# Equus caballus RUVBL1 – RuvB-like helicase

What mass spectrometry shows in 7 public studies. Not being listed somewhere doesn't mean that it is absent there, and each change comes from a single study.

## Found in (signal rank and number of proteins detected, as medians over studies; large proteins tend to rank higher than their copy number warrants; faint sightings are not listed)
  common digital extensor tendon; rank 420 of 3800 (1 study)
  superficial digital flexor tendon; rank 450 of 4600 (1 study)
  deep digital flexor tendon; rank 440 of 3900 (1 study)
  endometrium; rank 380 of 2000 (1 study)
  myofibroblasts; rank 600 of 3200 (1 study)
  right atrium; rank 1100 of 4800 (1 study)
  right ventricle; rank 1200 of 4600 (1 study)
  articular cartilage; rank 970 of 3000 (1 study)
  left ventricle; rank 1300 of 4500 (1 study)
  left atrium; rank 1200 of 3100 (3 studies, 1200 to 2000)